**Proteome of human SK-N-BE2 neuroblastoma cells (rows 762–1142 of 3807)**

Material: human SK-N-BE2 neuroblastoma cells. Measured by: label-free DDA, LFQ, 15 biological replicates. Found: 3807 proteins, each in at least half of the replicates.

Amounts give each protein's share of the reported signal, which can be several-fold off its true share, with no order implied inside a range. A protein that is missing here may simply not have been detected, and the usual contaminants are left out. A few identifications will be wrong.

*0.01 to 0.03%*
Gene	Name
AASDHPPT	L-aminoadipate-semialdehyde dehydrogenase-phosphopantetheinyl transferase
AATF	Protein AATF
ACADM	Medium-chain specific acyl-CoA dehydrogenase, mitochondrial
ACP1	Low molecular weight phosphotyrosine protein phosphatase
ACSL1	Long-chain-fatty-acid--CoA ligase 1
ACSL3	Fatty acid CoA ligase Acsl3
ACTL6A	Actin-like protein 6A
ACTR2	Actin-related protein 2
ADI1	Acireductone dioxygenase
ADK	Adenosine kinase
ADSL	Adenylosuccinate lyase
ADSS2	Adenylosuccinate synthetase isozyme 2
AIMP1	Aminoacyl tRNA synthase complex-interacting multifunctional protein 1
AK1	Adenylate kinase isoenzyme 1
AK2	Adenylate kinase 2, mitochondrial
ALDOC	Fructose-bisphosphate aldolase C
ANK2	Ankyrin-2
AP2A2	AP-2 complex subunit alpha-2
APRT	Adenine phosphoribosyltransferase
AQR	RNA helicase aquarius
ARL3	ADP-ribosylation factor-like protein 3
ARL8A	ADP-ribosylation factor-like protein 8A
ARPC2	Actin-related protein 2/3 complex subunit 2
ARPC3	Actin-related protein 2/3 complex subunit 3
ASH2L	Set1/Ash2 histone methyltransferase complex subunit ASH2
ASS1	Argininosuccinate synthase
ATAD2	ATPase family AAA domain-containing protein 2
ATAD3A	ATPase family AAA domain-containing protein 3A
ATP5MG	ATP synthase F(0) complex subunit g, mitochondrial
ATP5PD	ATP synthase peripheral stalk subunit d, mitochondrial
ATP6V1B2	V-type proton ATPase subunit B, brain isoform
ATXN2L	Ataxin-2-like protein
BCAP31	B-cell receptor-associated protein 31
BOP1	Ribosome biogenesis protein BOP1
BPNT1	3'(2'),5'-bisphosphate nucleotidase 1
BRD3	Bromodomain-containing protein 3
BRD4	Bromodomain-containing protein 4
CALD1	Caldesmon
CALU	Calumenin
CARHSP1	Calcium-regulated heat-stable protein 1
CBS	Cystathionine beta-synthase
CBX1	Chromobox protein homolog 1
CBX3	Chromobox protein homolog 3
CCAR1	Cell division cycle and apoptosis regulator protein 1
CCDC124	Coiled-coil domain-containing protein 124
CCDC86	Coiled-coil domain-containing protein 86
CDC37	Hsp90 co-chaperone Cdc37
CDC42	Cell division control protein 42 homolog
CDK11B	Cyclin-dependent kinase 11B
CDK13	Cyclin-dependent kinase 13
CDK6	Cyclin-dependent kinase 6
CELF1	CUGBP Elav-like family member 1
CENPV	Centromere protein V
CHAMP1	Chromosome alignment-maintaining phosphoprotein 1
CHTOP	Chromatin target of PRMT1 protein
CISD1	CDGSH iron-sulfur domain-containing protein 1
CLINT1	Clathrin interactor 1
CLTA	Clathrin light chain A
COPB2	Coatomer subunit beta'
COPE	Coatomer subunit epsilon
COPS2	COP9 signalosome complex subunit 2
COX6C	Cytochrome c oxidase subunit 6C
CPNE3	Copine-3
CPSF6	Cleavage and polyadenylation specificity factor subunit 6
CPSF7	Cleavage and polyadenylation specificity factor subunit 7
CRABP2	Cellular retinoic acid-binding protein 2
CRKL	Crk-like protein
CSNK2B	Casein kinase II subunit beta
CSTB	Cystatin-B
CTBP1	C-terminal-binding protein 1
CTBP2	C-terminal-binding protein 2
CTNND1	Catenin delta-1
CTSD	Cathepsin D
CUL5	Cullin-5
CYFIP1	Cytoplasmic FMR1-interacting protein 1
CYRIB	CYFIP-related Rac1 interactor B
DAP3	Small ribosomal subunit protein mS29
DAZAP1	DAZ-associated protein 1
DBT	Lipoamide acyltransferase component of branched-chain alpha-keto acid dehydrogenase complex, mitochondrial
DDAH1	N(G),N(G)-dimethylarginine dimethylaminohydrolase 1
DDT/DDTL	D-dopachrome decarboxylase
DDX10	Probable ATP-dependent RNA helicase DDX10
DDX23	Probable ATP-dependent RNA helicase DDX23
DDX27	Probable ATP-dependent RNA helicase DDX27
DDX39A	ATP-dependent RNA helicase DDX39A
DDX42	ATP-dependent RNA helicase DDX42
DDX47	Probable ATP-dependent RNA helicase DDX47
DDX50	ATP-dependent RNA helicase DDX50
DDX54	ATP-dependent RNA helicase DDX54
DDX56	Probable ATP-dependent RNA helicase DDX56
DNAJA1	DnaJ homolog subfamily A member 1
DNAJB1	DnaJ homolog subfamily B member 1
DNAJC7	DnaJ homolog subfamily C member 7
DNAJC8	DnaJ homolog subfamily C member 8
DNAJC9	DnaJ homolog subfamily C member 9
DRG1	Developmentally-regulated GTP-binding protein 1
DSTN	Destrin
DTYMK	Thymidylate kinase
DYNC1I2	Cytoplasmic dynein 1 intermediate chain 2
EBNA1BP2	Probable rRNA-processing protein EBP2
ECHS1	Enoyl-CoA hydratase, mitochondrial
EDC4	Enhancer of mRNA-decapping protein 4
EDF1	Endothelial differentiation-related factor 1
EIF1/EIF1B	Eukaryotic translation initiation factor 1
EIF2A	Eukaryotic translation initiation factor 2A
EIF2AK2	Interferon-induced, double-stranded RNA-activated protein kinase
EIF3D	Eukaryotic translation initiation factor 3 subunit D
EIF3H	Eukaryotic translation initiation factor 3 subunit H
EIF4A2	Eukaryotic initiation factor 4A-II
EIF4B	Eukaryotic translation initiation factor 4B
EIF4E	Eukaryotic translation initiation factor 4E
EIF5	Eukaryotic translation initiation factor 5
EIF6	Eukaryotic translation initiation factor 6
EMG1	Ribosomal RNA small subunit methyltransferase NEP1
ENAH	Protein enabled homolog
ERLIN2	Erlin-2
ERO1A	ERO1-like protein alpha
ESD	S-formylglutathione hydrolase
ETFB	Electron transfer flavoprotein subunit beta
EWSR1	RNA-binding protein EWS
EXOSC10	Exosome complex component 10
FADS2	Acyl-CoA 6-desaturase
FKBP5	Peptidyl-prolyl cis-trans isomerase FKBP5
FTH1	Ferritin heavy chain
FTSJ3	pre-rRNA 2'-O-ribose RNA methyltransferase FTSJ3
FUBP3	Far upstream element-binding protein 3
G3BP2	Ras GTPase-activating protein-binding protein 2
GATAD2B	Transcriptional repressor p66-beta
GATD3	Glutamine amidotransferase-like class 1 domain-containing protein 3, mitochondrial
GEMIN5	Gem-associated protein 5
GFM1	Elongation factor G, mitochondrial
GLOD4	Glyoxalase domain-containing protein 4
GNAO1	Guanine nucleotide-binding protein G(o) subunit alpha
GNB1	Guanine nucleotide-binding protein G(I)/G(S)/G(T) subunit beta-1
GNL2	Nucleolar GTP-binding protein 2
GRPEL1	GrpE protein homolog 1, mitochondrial
GRSF1	G-rich sequence factor 1
GSR	Glutathione reductase, mitochondrial
GSTM3	Glutathione S-transferase Mu 3
GSTO1	Glutathione S-transferase omega-1
GTF3C4	General transcription factor 3C polypeptide 4
H2AC21	Histone H2A type 2-B
HDGFL2	Hepatoma-derived growth factor-related protein 2
HMGN1	Non-histone chromosomal protein HMG-14
HNRNPLL	Heterogeneous nuclear ribonucleoprotein L-like
HNRNPUL1	Heterogeneous nuclear ribonucleoprotein U-like protein 1
HSD17B4	Peroxisomal multifunctional enzyme type 2
HSPB1	Heat shock protein beta-1
HUWE1	E3 ubiquitin-protein ligase HUWE1
IARS2	Isoleucine--tRNA ligase, mitochondrial
IK	Protein Red
IQGAP1	Ras GTPase-activating-like protein IQGAP1
ISOC1	Isochorismatase domain-containing protein 1
ITPA	Inosine triphosphate pyrophosphatase
KDM1A	Lysine-specific histone demethylase 1A
KIF5C	Kinesin heavy chain isoform 5C
KLC1	Kinesin light chain 1
L1CAM	Neural cell adhesion molecule L1
LARP1	La-related protein 1
LETM1	Mitochondrial proton/calcium exchanger protein
LGALS1	Galectin-1
LIG3	DNA ligase 3
LIMA1	LIM domain and actin-binding protein 1
LTA4H	Leukotriene A-4 hydrolase
LUC7L3	Luc7-like protein 3
LYN	Tyrosine-protein kinase Lyn
MAB21L1	Putative nucleotidyltransferase MAB21L1
MACF1	Microtubule-actin cross-linking factor 1, isoforms 1/2/3/4/5
MAP1LC3B/MAP1LC3B2	Microtubule-associated protein 1 light chain 3 beta
MAP2K2	Dual specificity mitogen-activated protein kinase kinase 2
MAP4	Microtubule-associated protein 4
MAPT	Microtubule-associated protein tau
MARCKSL1	MARCKS-related protein
MCTS1	Malignant T-cell-amplified sequence 1
MDN1	Midasin
MPST	3-mercaptopyruvate sulfurtransferase
MRE11	Double-strand break repair protein MRE11
MRPL15	Large ribosomal subunit protein uL15m
MRPS22	Small ribosomal subunit protein mS22
MRTO4	mRNA turnover protein 4 homolog
MSH6	DNA mismatch repair protein Msh6
MSI2	RNA-binding protein Musashi homolog 2
MTCH2	Mitochondrial carrier homolog 2
MTPN	Myotrophin
MTREX	Exosome RNA helicase MTR4
MYDGF	Myeloid-derived growth factor
MYL12B	Myosin regulatory light chain 12B
MYL6B	Myosin light chain 6B
NAMPT	Nicotinamide phosphoribosyltransferase
NARS1	Asparagine--tRNA ligase, cytoplasmic
NCAPD2	Condensin complex subunit 1
NCOA5	Nuclear receptor coactivator 5
NDUFAF2	NADH dehydrogenase [ubiquinone] 1 alpha subcomplex assembly factor 2
NDUFS3	NADH dehydrogenase [ubiquinone] iron-sulfur protein 3, mitochondrial
NEFL	Neurofilament light polypeptide
NIFK	MKI67 FHA domain-interacting nucleolar phosphoprotein
NMT1	Glycylpeptide N-tetradecanoyltransferase 1
NOC2L	Nucleolar complex protein 2 homolog
NOL7	U3 small nucleolar RNA-associated protein NOL7
NOP2	28S rRNA (cytosine(4447)-C(5))-methyltransferase
NOP53	Ribosome biogenesis protein NOP53
NSA2	Ribosome biogenesis protein NSA2 homolog
NSF	Vesicle-fusing ATPase
NSUN2	RNA cytosine C(5)-methyltransferase NSUN2
NUDCD1	NudC domain-containing protein 1
NUP133	Nuclear pore complex protein Nup133
NUP205	Nuclear pore complex protein Nup205
NUP98	Nuclear pore complex protein Nup98-Nup96
NXF1	Nuclear RNA export factor 1
OGDH	2-oxoglutarate dehydrogenase complex component E1
PAFAH1B1	Platelet-activating factor acetylhydrolase IB subunit beta
PATZ1	POZ-, AT hook-, and zinc finger-containing protein 1
PDAP1	28 kDa heat- and acid-stable phosphoprotein
PDCD4	Programmed cell death protein 4
PDCD5	Programmed cell death protein 5
PDHA1	Pyruvate dehydrogenase E1 component subunit alpha, somatic form, mitochondrial
PDHB	Pyruvate dehydrogenase E1 component subunit beta, mitochondrial
PDHX	Pyruvate dehydrogenase protein X component, mitochondrial
PDS5B	Sister chromatid cohesion protein PDS5 homolog B
PFDN5	Prefoldin subunit 5
PFDN6	Prefoldin subunit 6
PGAM5	Serine/threonine-protein phosphatase PGAM5, mitochondrial
PGRMC1	Membrane-associated progesterone receptor component 1
PHIP	PH-interacting protein
PHOX2A	Paired mesoderm homeobox protein 2A
PHYHIPL	Phytanoyl-CoA hydroxylase-interacting protein-like
PIN4	Peptidyl-prolyl cis-trans isomerase NIMA-interacting 4
PLIN2	Perilipin-2
PLRG1	Pleiotropic regulator 1
PMPCA	Mitochondrial-processing peptidase subunit alpha
PNPT1	Polyribonucleotide nucleotidyltransferase 1, mitochondrial
POGZ	Pogo transposable element with ZNF domain
POLDIP3	Polymerase delta-interacting protein 3
POLR2B	DNA-directed RNA polymerase II subunit RPB2
POP1	Ribonucleases P/MRP protein subunit POP1
PPA2	Inorganic pyrophosphatase 2, mitochondrial
PPAN	Suppressor of SWI4 1 homolog
PPAT	Amidophosphoribosyltransferase
PPIL1	Peptidyl-prolyl cis-trans isomerase-like 1
PPME1	Protein phosphatase methylesterase 1
PPP2CA	Serine/threonine-protein phosphatase 2A catalytic subunit alpha isoform
PPP2R2A	Serine/threonine-protein phosphatase 2A 55 kDa regulatory subunit B alpha isoform
PREP	Prolyl endopeptidase
PRMT5	Protein arginine N-methyltransferase 5
PROX1	Prospero homeobox protein 1
PRPF4	U4/U6 small nuclear ribonucleoprotein Prp4
PRPF40A	Pre-mRNA-processing factor 40 homolog A
PRPF6	Pre-mRNA-processing factor 6
PRRC2C	Protein PRRC2C
PRXL2A	Peroxiredoxin-like 2A
PSMB2	Proteasome subunit beta type-2
PSMB3	Proteasome subunit beta type-3
PSMB4	Proteasome subunit beta type-4
PSMB6	Proteasome subunit beta type-6
PSMD13	26S proteasome non-ATPase regulatory subunit 13
PSMD14	26S proteasome non-ATPase regulatory subunit 14
PSMD4	26S proteasome non-ATPase regulatory subunit 4
PSMD7	26S proteasome non-ATPase regulatory subunit 7
PSMD8	26S proteasome non-ATPase regulatory subunit 8
PSME1	Proteasome activator complex subunit 1
PSME3	Proteasome activator complex subunit 3
PSPC1	Paraspeckle component 1
PTGES3	Prostaglandin E synthase 3
PTMS	Parathymosin
RAB2A	Ras-related protein Rab-2A
RAC1/RAC2	Ras-related C3 botulinum toxin substrate 1
RAD21	Double-strand-break repair protein rad21 homolog
RANBP3	Ran-binding protein 3
RAP1B/RAP1BL	Ras-related protein Rap-1b
RBBP7	Histone-binding protein RBBP7
RBM12B	RNA-binding protein 12B
RBM15	RNA-binding protein 15
RBM17	Splicing factor 45
RBM4	RNA-binding protein 4
RCN2	Reticulocalbin-2
RECQL	ATP-dependent DNA helicase Q1
RFC2	Replication factor C subunit 2
RFC4	Replication factor C subunit 4
RFC5	Replication factor C subunit 5
RIF1	Telomere-associated protein RIF1
RNPS1	RNA-binding protein with serine-rich domain 1
RO60	RNA-binding protein RO60
RPA2	Replication protein A 32 kDa subunit
RPA3	Replication protein A 14 kDa subunit
RPF2	Ribosome production factor 2 homolog
RPL30	Large ribosomal subunit protein eL30
RPL39/RPL39P5	Large ribosomal subunit protein eL39
RPL7L1	Ribosomal protein uL30-like
RRM1	Ribonucleoside-diphosphate reductase large subunit
RRP1B	Ribosomal RNA processing protein 1 homolog B
RRS1	Ribosome biogenesis regulatory protein homolog
RSF1	Remodeling and spacing factor 1
RTN3	Reticulon-3
RTN4	Reticulon-4
SAE1	SUMO-activating enzyme subunit 1
SAFB2	Scaffold attachment factor B2
SAP18	Histone deacetylase complex subunit SAP18
SAR1A	Small COPII coat GTPase SAR1A
SART1	U4/U6.U5 tri-snRNP-associated protein 1
SART3	Spliceosome associated factor 3, U4/U6 recycling protein
SCRN1	Secernin-1
SDHB	Succinate dehydrogenase [ubiquinone] iron-sulfur subunit, mitochondrial
SEC13	Protein SEC13 homolog
SEC16A	Protein transport protein sec16
SEC22B	Vesicle-trafficking protein SEC22b
SEC63	Translocation protein SEC63 homolog
SEPHS1	Selenide, water dikinase 1
SEPTIN6	Septin-6
SF3A2	Splicing factor 3A subunit 2
SF3B4	Splicing factor 3B subunit 4
SF3B5	Splicing factor 3B subunit 5
SGTA	Small glutamine-rich tetratricopeptide repeat-containing protein alpha
SIN3A	Paired amphipathic helix protein Sin3a
SKP1	S-phase kinase-associated protein 1
SLC25A11	Mitochondrial 2-oxoglutarate/malate carrier protein
SLC25A24	Mitochondrial adenyl nucleotide antiporter SLC25A24
SLC25A3	Solute carrier family 25 member 3
SLC25A6	ADP/ATP translocase 3
SLTM	SAFB-like transcription modulator
SMARCC1	SWI/SNF complex subunit SMARCC1
SMARCE1	SWI/SNF-related matrix-associated actin-dependent regulator of chromatin subfamily E member 1
SNRPB2	U2 small nuclear ribonucleoprotein B''
SNRPE	Small nuclear ribonucleoprotein E
SNRPG/SNRPGP15	Small nuclear ribonucleoprotein G
SRM	Spermidine synthase
SRP54	Signal recognition particle subunit SRP54
SRP68	Signal recognition particle subunit SRP68
SRP72	Signal recognition particle subunit SRP72
SRRM1	Serine/arginine repetitive matrix protein 1
SRSF11	Serine/arginine-rich splicing factor 11
STT3A	Dolichyl-diphosphooligosaccharide--protein glycosyltransferase subunit STT3A
STXBP1	Syntaxin-binding protein 1
SUGT1	Protein SGT1 homolog
SUPT5H	Transcription elongation factor SPT5
TBL3	Transducin beta-like protein 3
TCF12	Transcription factor 12
THOC2	THO complex subunit 2
THOP1	Thimet oligopeptidase
TIA1	Cytotoxic granule associated RNA binding protein TIA1
TMED10	Transmembrane emp24 domain-containing protein 10
TMOD1	Tropomodulin-1
TMX1	Thioredoxin-related transmembrane protein 1
TNKS1BP1	182 kDa tankyrase-1-binding protein
TOMM22	Mitochondrial import receptor subunit TOM22 homolog
TOR1AIP1	Torsin-1A-interacting protein 1
TPD52	Tumor protein D52
TPD52L2	Tumor protein D54
TPP2	Tripeptidyl-peptidase 2
TRA2A	Transformer-2 protein homolog alpha
TRIP13	Pachytene checkpoint protein 2 homolog
TRMT10C	tRNA methyltransferase 10 homolog C
TSN	Translin
TSNAX	Translin-associated protein X
TXNRD1	Thioredoxin reductase 1, cytoplasmic
UBA2	SUMO-activating enzyme subunit 2
UBE2L3/UBE2L5	Ubiquitin-conjugating enzyme E2 L3
UBQLN1	Ubiquilin-1
UBQLN4	Ubiquilin-4
UBTF	Nucleolar transcription factor 1
UCHL5	Ubiquitin carboxyl-terminal hydrolase isozyme L5
UHRF1	E3 ubiquitin-protein ligase UHRF1
UMPS	Uridine 5'-monophosphate synthase
UPF1	Regulator of nonsense transcripts 1
USP39	Ubiquitin carboxyl-terminal hydrolase 39
UTP15	U3 small nucleolar RNA-associated protein 15 homolog
UTP18	U3 small nucleolar RNA-associated protein 18 homolog
VAPA	Vesicle-associated membrane protein-associated protein A
VAPB	Vesicle-associated membrane protein-associated protein B/C
VCL	Vinculin
VPS29	Vacuolar protein sorting-associated protein 29
WBP11	WW domain-binding protein 11
WDHD1	WD repeat and HMG-box DNA-binding protein 1
WDR1	WD repeat-containing protein 1
WDR3	WD repeat-containing protein 3
WDR5	WD repeat-containing protein 5
ZC3H11A	Zinc finger CCCH domain-containing protein 11A
ZC3H14	Zinc finger CCCH domain-containing protein 14
ZFR	Zinc finger RNA-binding protein
ZNF207	BUB3-interacting and GLEBS motif-containing protein ZNF207
ZNF326	DBIRD complex subunit ZNF326
ZNF512	Zinc finger protein 512